== RPRD1A (Regulation of nuclear pre-mRNA domain-containing protein) in Sus scrofa [A0A287B672] ==

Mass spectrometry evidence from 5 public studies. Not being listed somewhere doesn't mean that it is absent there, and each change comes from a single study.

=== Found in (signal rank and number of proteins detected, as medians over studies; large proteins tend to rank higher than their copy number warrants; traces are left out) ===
pancreatic ductal organoids [#3000 of 8300 (1 study)]
granulosa cells [#2500 of 4300 (1 study)]
pituitary gland [#3500 of 6400 (1 study)]
pancreas [#4000 of 6000 (1 study)]

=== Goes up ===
6 months vs 0 months old, large-body Lijiang pigs [longissimus dorsi muscle of large-body Lijiang pigs]: 1.9x (n=3)